== Proteins in extracellular vesicles isolated from adult mouse testis (rows 1–250 of 500) ==

Extracellular vesicles were collected from testes of adult C57BL/6 male mice after gentle enzymatic dissociation of the tissue, then purified by affinity column and ultracentrifugation. Their proteins were identified by label-free shotgun mass spectrometry. Testicular vesicles may carry signals between the interstitial cells, such as Leydig cells and macrophages, and the germ cells developing inside the seminiferous tubules.

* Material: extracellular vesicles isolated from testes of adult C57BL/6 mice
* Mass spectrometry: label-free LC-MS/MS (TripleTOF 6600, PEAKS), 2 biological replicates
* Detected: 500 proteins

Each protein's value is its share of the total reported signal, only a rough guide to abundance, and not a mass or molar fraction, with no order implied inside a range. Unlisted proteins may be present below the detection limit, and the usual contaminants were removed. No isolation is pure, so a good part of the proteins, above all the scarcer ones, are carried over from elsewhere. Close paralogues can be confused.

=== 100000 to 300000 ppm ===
Gene name	Protein	Usual location
Slc2a3	Solute carrier family 2, facilitated glucose transporter member 3	cell membrane and perikaryon

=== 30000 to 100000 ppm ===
Symbol	Protein	Usual location
Ephx1	Epoxide hydrolase 1	microsome membrane and endoplasmic reticulum
Psmb2	Proteasome subunit beta type-2	cytoplasm and nucleus
Vdac2	Non-selective voltage-gated ion channel VDAC2	mitochondrion and membrane

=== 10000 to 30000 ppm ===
Gene name	Protein	Usual location
Agtrap	Type-1 angiotensin II receptor-associated protein	endoplasmic reticulum and Golgi
Bsg	Basigin	
Cox4i1	Cytochrome c oxidase subunit 4 isoform 1, mitochondrial	mitochondrion
Cyb5b	Cytochrome b5 type B	mitochondrion
Dad1	Dolichyl-diphosphooligosaccharide--protein glycosyltransferase subunit DAD1	endoplasmic reticulum
Mtch2	Mitochondrial carrier homolog 2	mitochondrion
Mtco2	Cytochrome c oxidase subunit 2	mitochondrion
Psmb1	Proteasome subunit beta type-1	cytoplasm and nucleus
Psmb3	Proteasome subunit beta type-3	cytoplasm and nucleus
Psmb5	Proteasome subunit beta type-5	cytoplasm and nucleus
Slc16a7	Monocarboxylate transporter 2	cell membrane and cytoplasm
Slc25a20	Mitochondrial carnitine/acylcarnitine carrier protein	mitochondrion
Stom	Stomatin	cell membrane and cytoplasm
Sypl1	Synaptophysin-like protein 1	cytoplasmic vesicle membrane and melanosome
Vdac3	Non-selective voltage-gated ion channel VDAC3	mitochondrion and membrane

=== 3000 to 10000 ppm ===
Gene	Protein	Usual location
5330417C22Rik	RIKEN cDNA 5330417C22 gene	
Aqp7	Aquaporin-7	cell membrane and cytoplasmic vesicle membrane
Atp1a4	Sodium/potassium-transporting ATPase subunit alpha-4	cell membrane
Atp1b3	Sodium/potassium-transporting ATPase subunit beta-3	apical cell membrane and basolateral cell membrane
Atp2a2	Sarcoplasmic/endoplasmic reticulum calcium ATPase 2	endoplasmic reticulum and sarcoplasmic reticulum membrane
Atp6v0c	V-type proton ATPase proteolipid subunit	
Banf1	Barrier-to-autointegration factor	nucleus and chromosome
Dpy19l2	Probable C-mannosyltransferase DPY19L2	nucleus
Elapor1	Endosome/lysosome-associated apoptosis and autophagy regulator 1	cell membrane and late endosome membrane
Gpx4	Glutathione peroxidase	
Hnrnpul1	Heterogeneous nuclear ribonucleoprotein U-like protein 1	nucleus
Kxd1	KxDL motif-containing protein 1	
Mtco1	Cytochrome c oxidase subunit 1	mitochondrion
Ncstn	Nicastrin	membrane and cytoplasmic vesicle membrane
Ndufb11	NADH dehydrogenase [ubiquinone] 1 beta subcomplex subunit 11, mitochondrial	mitochondrion
Npc1	NPC intracellular cholesterol transporter 1	late endosome membrane and lysosome
Psma1	Proteasome endopeptidase complex	
Psma2	Proteasome subunit alpha type-2	cytoplasm and nucleus
Psma3	Proteasome subunit alpha type-3	cytoplasm and nucleus
Psma4	Proteasome subunit alpha type	
Psma7	Proteasome subunit alpha type-7	cytoplasm and nucleus
Ptchd3	Patched domain-containing protein 3	cell projection and cilium
Samm50	Sorting and assembly machinery component 50 homolog	mitochondrion and cytoplasm
Scamp2	Secretory carrier-associated membrane protein	
Sdhc	Succinate dehydrogenase cytochrome b560 subunit mitochondrial	
Selenot	Thioredoxin reductase-like selenoprotein T	endoplasmic reticulum
Slc25a3	Solute carrier family 25 member 3	mitochondrion
Slc3a2	Amino acid transporter heavy chain SLC3A2	apical cell membrane and cell membrane
Slc44a2	Choline transporter-like protein 2	cell membrane and mitochondrion
Slc9b1	RIKEN cDNA 4933425K02 isoform CRA_a	
Snrpd1	Small nuclear ribonucleoprotein Sm D1	cytoplasm and cytosol
Snrpe	Small nuclear ribonucleoprotein E	cytoplasm and cytosol
Surf4	Surfeit locus protein 4	endoplasmic reticulum and Golgi
Syngr2	Synaptogyrin-2	
Tmem50b	Transmembrane protein 50B	endoplasmic reticulum and Golgi
Tomm40	Mitochondrial import receptor subunit TOM40 homolog	mitochondrion
Tpp2	Tripeptidyl-peptidase 2	cytoplasm and nucleus
Uba52	Ubiquitin-60S ribosomal protein L40	
Vdac1	Non-selective voltage-gated ion channel VDAC1	mitochondrion and cell membrane
Zmpste24	CAAX prenyl protease 1 homolog	endoplasmic reticulum and nucleus

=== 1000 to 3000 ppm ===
Gene name	Description	Usual location
Ace	Angiotensin-converting enzyme	cell membrane and cytoplasm
Agpat4	1-acyl-sn-glycerol-3-phosphate acyltransferase delta	endoplasmic reticulum
Aph1c	Anterior pharynx defective 1b putative splice variant	
Atp1a1	Sodium/potassium-transporting ATPase subunit alpha-1	cell membrane and basolateral cell membrane
Atp1b1	Sodium/potassium-transporting ATPase subunit beta-1	cell membrane and apical cell membrane
Atp2b4	Calcium-transporting ATPase	
Atp5pb	ATP synthase peripheral stalk subunit b, mitochondrial	mitochondrion
Bri3bp	BRI3-binding protein	mitochondrion
Bscl2	Seipin	endoplasmic reticulum and lipid droplet
Cav1	Caveolin	
Cd63	CD63 antigen	cell membrane and lysosome
Cd82	CD82 antigen	cell membrane and cytoplasmic vesicle
Cisd1	CDGSH iron-sulfur domain-containing protein 1	mitochondrion
Cox6c	Cytochrome c oxidase subunit 6C	mitochondrion
Cyb5r3	NADH-cytochrome b5 reductase 3	
Dhcr7	7-dehydrocholesterol reductase	endoplasmic reticulum
Dis3l2	DIS3-like exonuclease 2	cytoplasm and p-body
Dpep1	Dipeptidase 1	apical cell membrane and cell projection
Elovl1	Elongation of very long chain fatty acids protein	
Emp3	Epithelial membrane protein 3	
Entpd2	Ectonucleoside triphosphate diphosphohydrolase 2	cell membrane
Ermp1	Endoplasmic reticulum metallopeptidase 1	endoplasmic reticulum
Fam24a	Protein FAM24A	secreted
Folr1	Folate receptor alpha	cell membrane and apical cell membrane
Gapdhs	Glyceraldehyde-3-phosphate dehydrogenase	
Gdpd1	Lysophospholipase D GDPD1	cytoplasm and membrane
Gdpd4	Glycerophosphodiester phosphodiesterase domain-containing protein 4	cytoplasm and membrane
Gm20425	Uncharacterized protein	
Gm8797	MCG23377 isoform CRA_b	
H13	Histocompatibility 13	
Hacd3	Very-long-chain (3R)-3-hydroxyacyl-CoA dehydratase 3	endoplasmic reticulum
Hgsnat	Heparan-alpha-glucosaminide N-acetyltransferase	lysosome
Hm13	Signal peptide peptidase	endoplasmic reticulum and membrane
Hsd3b6	3 beta-hydroxysteroid dehydrogenase/Delta 5-->4-isomerase type 6	endoplasmic reticulum and mitochondrion
Lamp2	Lysosome-associated membrane glycoprotein 2	lysosome and endosome membrane
Ldhc	L-lactate dehydrogenase C chain	cytoplasm
Lnpep	Leucyl-cystinyl aminopeptidase	cell membrane and endomembrane system
Lpcat3	Lysophospholipid acyltransferase 5	endoplasmic reticulum
Mt-Cyb	Cytochrome b	mitochondrion
mt-Nd3	NADH-ubiquinone oxidoreductase chain 3	mitochondrion
Mtnd4	NADH-ubiquinone oxidoreductase chain 4	mitochondrion
Mtnd5	NADH-ubiquinone oxidoreductase chain 5	mitochondrion
Myadm	Myeloid-associated differentiation marker	membrane
Naglu	Alpha-N-acetylglucosaminidase	
Nptn	Neuroplastin	cell membrane and postsynaptic density
Odf1	Outer dense fiber protein 1	cell projection and cilium
Plpp1	Phospholipid phosphatase 1	cell membrane and apical cell membrane
Plpp3	Phospholipid phosphatase 3	cell membrane and basolateral cell membrane
Plxnb2	Plexin-B2	cell membrane
Prom1	Prominin-1	
Psma8	Proteasome subunit alpha type-8	nucleus
Psmb4	Proteasome subunit beta type-4	cytoplasm and nucleus
Pttg1ip	Pituitary tumor-transforming gene 1 protein-interacting protein	
Rab5c	Ras-related protein Rab-5C	cell membrane and early endosome membrane
Reep5	Receptor expression-enhancing protein 5	endoplasmic reticulum and sarcoplasmic reticulum membrane
Rps27a	Ubiquitin-ribosomal protein eS31 fusion protein	cytoplasm and nucleus
Scamp1	Secretory carrier-associated membrane protein	
Scarb2	Lysosome membrane protein 2	lysosome
Serinc3	Serine incorporator 3	cell membrane and Golgi
Sigmar1	Sigma non-opioid intracellular receptor 1	nucleus and cytoplasmic vesicle
Slc11a2	Natural resistance-associated macrophage protein 2	Golgi and early endosome membrane
Slc12a9	Solute carrier family 12 member 9	cell membrane and lysosome
Slc16a1	Monocarboxylate transporter 1	cell membrane and basolateral cell membrane
Slc22a21	Solute carrier family 22 member 21	peroxisome
Slc25a31	ADP/ATP translocase 4	mitochondrion and membrane
Slc25a4	ADP/ATP translocase 1	mitochondrion and membrane
Slc25a5	ADP/ATP translocase 2	mitochondrion and membrane
Slc52a3	Solute carrier family 52, riboflavin transporter, member 3	cell membrane
Slc7a5	Large neutral amino acids transporter small subunit 1	apical cell membrane and cell membrane
Slc7a8	Large neutral amino acids transporter small subunit 2	cell membrane and basolateral cell membrane
Sppl2b	Signal peptide peptidase-like 2B	cell membrane and Golgi
Ssbp1	Single-stranded DNA binding protein 1	
Sts	Steryl-sulfatase	microsome membrane and endoplasmic reticulum
Stt3a	Dolichyl-diphosphooligosaccharide--protein glycosyltransferase subunit STT3A	endoplasmic reticulum
Syvn1	E3 ubiquitin-protein ligase synoviolin	
Tfrc	Putative uncharacterized protein	
Tmem109	Transmembrane protein 109	
Tmem30a	Cell cycle control protein 50A	membrane and cell membrane
Tmem43	Transmembrane protein 43	endoplasmic reticulum and nucleus
Tmem50a	Transmembrane protein 50A	membrane
Tmem65	Transmembrane protein 65	cell membrane and mitochondrion
Tmem97	Sigma intracellular receptor 2	rough endoplasmic reticulum membrane and nucleus
Tspan6	Tetraspanin	
Tuba3a	Tubulin alpha-3 chain	cytoplasm and cytoskeleton
Tusc3	Dolichyl-diphosphooligosaccharide--protein glycosyltransferase subunit TUSC3	endoplasmic reticulum
Ubb	Polyubiquitin-B	
Ubc	Polyubiquitin-C	cytoplasm and nucleus

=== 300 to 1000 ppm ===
Gene name	Protein	Usual location
Abca1	Phospholipid-transporting ATPase ABCA1	cell membrane and endosome
Abca5	Cholesterol transporter ABCA5	Golgi and lysosome
Abcb9	ATP-binding cassette sub-family B member 9	
Abcg2	ATP-binding cassette sub-family G member 2	
Afg3l2	Mitochondrial inner membrane m-AAA protease component AFG3L2	mitochondrion
Agpat3	1-acyl-sn-glycerol-3-phosphate acyltransferase gamma	endoplasmic reticulum and nucleus
Aldh3a2	Aldehyde dehydrogenase family 3 member A2	membrane and microsome membrane
Alg10b	Dol-P-Glc:Glc(2)Man(9)GlcNAc(2)-PP-Dol alpha-1,2-glucosyltransferase	endoplasmic reticulum
Aoc3	Amine oxidase [copper-containing] 3	cell membrane
Apeh	Acylamino-acid-releasing enzyme	
Aph1a	Gamma-secretase subunit APH-1A	endoplasmic reticulum and Golgi
Arf1	ADP-ribosylation factor 1	Golgi and synapse
Arf2	ADP-ribosylation factor 2	Golgi
Arf3	ADP-ribosylation factor 3	Golgi and cytoplasm
Arf4	ADP-ribosylation factor 4	Golgi and membrane
Arf5	ADP-ribosylation factor 5	Golgi and cytoplasm
Atp11a	Phospholipid-transporting ATPase IH	cell membrane and early endosome
Atp5g2	ATP synthase F(0) complex subunit C2 mitochondrial	
Atp5mc1	ATP synthase F(0) complex subunit C1, mitochondrial	mitochondrion
Atp5mc2	ATP synthase F(0) complex subunit C2, mitochondrial	mitochondrion
Atp5mc3	ATP synthase F(0) complex subunit C3, mitochondrial	mitochondrion
Atp6v0a2	V-type proton ATPase 116 kDa subunit a 2	cell membrane and endosome membrane
Atp6v0d1	V-type proton ATPase subunit d 1	membrane and lysosome
BC049730	CDNA sequence BC049730	
Best1	Bestrophin-1	cell membrane and basolateral cell membrane
Catspere	Cation channel sperm-associated auxiliary subunit epsilon	cell projection and cilium
Cd47	Leukocyte surface antigen CD47	
Clcn5	H(+)/Cl(-) exchange transporter 5	Golgi and endosome membrane
Cnih4	Cornichon homolog 4 (Drosophila) isoform CRA_a	
Cox7a1	Cytochrome c oxidase subunit 7A1, mitochondrial	mitochondrion
Cox7a2	Cytochrome c oxidase subunit 7A2, mitochondrial	mitochondrion
Cs	Citrate synthase, mitochondrial	mitochondrion
Cyb5r1	NADH-cytochrome b5 reductase 1	membrane
Cybb	NADPH oxidase 2	cell membrane
Cyp17a1	Steroid 17-alpha-hydroxylase/17,20 lyase	endoplasmic reticulum and microsome membrane
Derl2	Derlin-2	endoplasmic reticulum
Dnajc13	DnaJ heat shock protein family (Hsp40) member C13	
Fads2	Acyl-CoA 6-desaturase	endoplasmic reticulum
Fam134a	Family with sequence similarity 134 member A	
Ghitm	Growth hormone-inducible transmembrane protein	mitochondrion
Glb1l2	Beta-galactosidase-1-like protein 2	
Gm38392	Ammonium transporter Rh type B	
Gstm5	Glutathione S-transferase Mu 5	cytoplasm
Hsd17b12	Very-long-chain 3-oxoacyl-CoA reductase	endoplasmic reticulum
Ipo5	Importin-5	cytoplasm and nucleus
Leprotl1	Leptin receptor overlapping transcript-like 1	membrane
Lgals3bp	Galectin-3-binding protein	secreted and extracellular space
M6pr	Cation-dependent mannose-6-phosphate receptor	lysosome
Magoh	Protein mago nashi homolog	nucleus and cytoplasm
Magohb	Protein mago nashi homolog 2	
Mfge8	Lactadherin	membrane and secreted
Ms4a14	Membrane-spanning 4-domains subfamily A member 14	
Mtnd1	NADH-ubiquinone oxidoreductase chain 1	mitochondrion
Ndufa11	NADH dehydrogenase [ubiquinone] 1 alpha subcomplex subunit 11	
Ndufs2	NADH dehydrogenase [ubiquinone] iron-sulfur protein 2 mitochondrial	
Ostc	Oligosaccharyltransferase complex subunit OSTC	endoplasmic reticulum and membrane
Pgap2	Post-GPI attachment to proteins factor 2	
Plb1	Phospholipase B1, membrane-associated	apical cell membrane
Prdx4	Peroxiredoxin-4	cytoplasm and endoplasmic reticulum
Psma5	Proteasome subunit alpha type-5	cytoplasm and nucleus
Psmb6	Proteasome subunit beta type-6	cytoplasm and nucleus
Psmb7	Proteasome subunit beta type-7	cytoplasm and nucleus
Rab10	Ras-related protein Rab-10	cytoplasmic vesicle membrane and Golgi
Rab11a	Ras-related protein Rab-11A	
Rab5a	Ras-related protein Rab-5A	cell membrane and early endosome membrane
Retreg2	Reticulophagy regulator 2	endoplasmic reticulum
Rhbg	Ammonium transporter Rh type B	cell membrane and basolateral cell membrane
Rhcg	Ammonium transporter Rh type C	apical cell membrane
Romo1	Reactive oxygen species modulator 1	mitochondrion
Rpl10a	Ribosomal protein	
Sec61a1	Protein transport protein Sec61 subunit alpha isoform 1	endoplasmic reticulum
Sec61a2	Protein transport protein Sec61 subunit alpha isoform 2	
Slc12a7	Solute carrier family 12 member 7	cell membrane
Slc16a3	Monocarboxylate transporter 4	cell membrane and basolateral cell membrane
Slc1a5	Amino acid transporter	
Slc29a1	Equilibrative nucleoside transporter 1	basolateral cell membrane and apical cell membrane
Slc2a8	Intestinal GLUT8 transporter MSP1	
Slc30a1	Proton-coupled zinc antiporter SLC30A1	cell membrane and basolateral cell membrane
Slc35f6	Solute carrier family 35 member F6	mitochondrion and lysosome
Slc38a7	Putative sodium-coupled neutral amino acid transporter 7	
Slc41a1	Solute carrier family 41 member 1	cell membrane and basolateral cell membrane
Slc47a2	Multidrug and toxin extrusion protein	
Slc4a7	Sodium bicarbonate cotransporter 3	basolateral cell membrane and apical cell membrane
Slc9a6	Sodium/hydrogen exchanger	
Smpdl3b	Acid sphingomyelinase-like phosphodiesterase 3b	secreted and cell membrane
Snrpb	Small nuclear ribonucleoprotein-associated protein B	cytoplasm and cytosol
Snrpn	Small nuclear ribonucleoprotein-associated protein N	nucleus
Spcs1	Signal peptidase complex subunit 1	
Spcs2	Signal peptidase complex subunit 2	
Sppl2a	Signal peptide peptidase-like 2A	late endosome membrane and lysosome
Stt3b	Dolichyl-diphosphooligosaccharide--protein glycosyltransferase subunit STT3B	endoplasmic reticulum
Susd2	Sushi domain-containing protein 2	cell membrane
Tbc1d21	TBC1 domain family member 21	
Tm9sf3	Transmembrane 9 superfamily member 3	membrane
Tm9sf4	Transmembrane 9 superfamily member 4	membrane and Golgi
Tmem114	Transmembrane protein 114	cell junction and tight junction
Tmem190	Transmembrane protein 190	membrane
Tpcn1	Two pore calcium channel protein 1	lysosome and endosome membrane
Tspan8	Tetraspanin-8	cell membrane
Tuba1a	Tubulin alpha-1A chain	cytoplasm and cytoskeleton
Tuba1b	Tubulin alpha-1B chain	cytoplasm and cytoskeleton
Tuba1c	Tubulin alpha-1C chain	cytoplasm and cytoskeleton
Uqcrc1	Cytochrome b-c1 complex subunit 1, mitochondrial	mitochondrion
Vsig1	V-set and immunoglobulin domain-containing protein 1	

Membrane transporters and channels are prominent near the top of the list, led by the glucose transporter GLUT3 (Slc2a3), alongside several germ-cell or sperm-associated proteins such as Aqp7, Dpy19l2, Slc9b1 and Ptchd3. Many subunits of the 20S proteasome core also rank highly, as do mitochondrial membrane proteins (VDAC2, VDAC3, Cox4i1, Mtch2, Tomm40). The values are each protein's percentage share of the total, not absolute amounts. Because the vesicles come from dissociated tissue, some membranes released from damaged cells, including mitochondrial membranes, may be mixed in with secreted vesicles.